Bos taurus LTA4H (Leukotriene A-4 hydrolase)

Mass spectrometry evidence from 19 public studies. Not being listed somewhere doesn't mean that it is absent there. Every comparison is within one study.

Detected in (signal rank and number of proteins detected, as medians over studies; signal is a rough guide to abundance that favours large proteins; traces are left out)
submandibular gland	no. 200 of 3100 (1 study)
arcuate nucleus	no. 360 of 4300 (1 study)
rumen epithelium	no. 360 of 3000 (1 study)
anterior pituitary	no. 420 of 3800 (1 study)
kidney	no. 550 of 5200 (1 study)
endometrial epithelial cells	no. 340 of 1700 (1 study)
MDBK cells	no. 480 of 3100 (1 study)
peripheral blood lymphocytes	no. 380 of 1900 (1 study)
MDBK cells (Bos taurus with Caprine alphaherpesvirus 1)	no. 530 of 3100 (1 study)
testis	no. 780 of 4400 (1 study)
rumen wall	no. 280 of 560 (1 study)
milk somatic cells	no. 490 of 1500 (1 study)
skeletal muscle	no. 430 of 940 (1 study)
granulosa cells	no. 1200 of 4100 (1 study)
vitreous humor	no. 700 of 1200 (1 study)
corpus luteum	no. 1000 of 1700 (1 study)
sperm	no. 1300 of 2100 (2 studies, 990 to 1600)
soft palate epithelial cells (Bos taurus with Foot-and-mouth disease virus)	no. 1400 of 2400 (1 study)
myoblasts	no. 2100 of 4800 (1 study)

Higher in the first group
pregnancy month >7 vs month 1-2, in corpus luteum of German Fleckvieh dairy cows: 2.4-fold (n=8)